**Saccharomyces cerevisiae YIM1 Protein YIM1**

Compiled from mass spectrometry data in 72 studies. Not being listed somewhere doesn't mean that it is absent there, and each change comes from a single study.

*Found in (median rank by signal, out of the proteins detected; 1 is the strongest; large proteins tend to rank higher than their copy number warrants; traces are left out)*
* meiotic cells; no. 950 of 2600 (1 study)
* colonies; no. 1200 of 2500 (1 study)
* cultured cells; no. 1500 of 3300 (59 studies, middle half 1200 to 1900)

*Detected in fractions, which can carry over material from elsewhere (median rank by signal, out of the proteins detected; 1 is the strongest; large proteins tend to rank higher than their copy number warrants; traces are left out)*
* cultured cells, vacuoles; no. 430 of 2000 (2 studies, 400 to 460)
* cultured cells, nucleus; no. 670 of 3400 (1 study)
* cultured cells, mitochondria; no. 700 of 2700 (2 studies, 590 to 820)
* cultured cells, vacuolar membrane; no. 700 of 2600 (1 study)
* cultured cells, 12,000 g pellet; no. 900 of 3600 (1 study)
* cultured cells, 24,000 g pellet; no. 950 of 3400 (1 study)
* cultured cells, insoluble fraction; no. 930 of 3300 (1 study)
* cultured cells, 6,000 g pellet; no. 1000 of 4000 (1 study)
* cultured cells, 3,000 g pellet; no. 1200 of 3900 (1 study)

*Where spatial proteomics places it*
* endoplasmic reticulum (UniProt gives lipid droplet and mitochondrion); yeast cells

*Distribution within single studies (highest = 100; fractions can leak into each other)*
* fractions of cultured cells: ER membranes, Rtn1 immunoisolation 100, carbonate-washed membranes 37, crude membranes 20, whole 9
* fractions of cultured cells: 6,000 g pellet 100, 3,000 g pellet 94, 12,000 g pellet 90, 1,000 g pellet 89, down to 78,000 g pellet 29

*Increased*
* Saccharomyces cerevisiae chemostat cultures at dilution rate 0.2 per hour | nitrogen limitation (C/N 50) vs carbon limitation | 1.5x (n=2)
* Saccharomyces cerevisiae BY4741 cells grown in YPD | 41°C for 4 h vs 25°C, in wild-type | 1.6x (n=3)
* Saccharomyces cerevisiae cells | ethanol vs glucose as carbon source, wild type | 1.8x (n=4)

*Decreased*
* Saccharomyces cerevisiae anchor-away strain cells | Hsf1 depletion with Msn2/Msn4 deletion vs control strain, at 37 °C for 30 min | 1.7x (n=3)
* Saccharomyces cerevisiae cells | 2 h recovery vs YPE growth, wild type | 1.6x (n=3)
* clarified lysate of Saccharomyces cerevisiae BY4742 cells from log-phase culture | desiccated and rehydrated soluble fraction vs total lysate | 1.7x (n=3)

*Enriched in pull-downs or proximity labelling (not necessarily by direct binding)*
* streptavidin pull-downs of biotinylated proteins from isolated mitochondria of Saccharomyces cerevisiae | intermembrane space APEX vs no APEX, wild type | quantified only in WT IMS-APEX (n=4)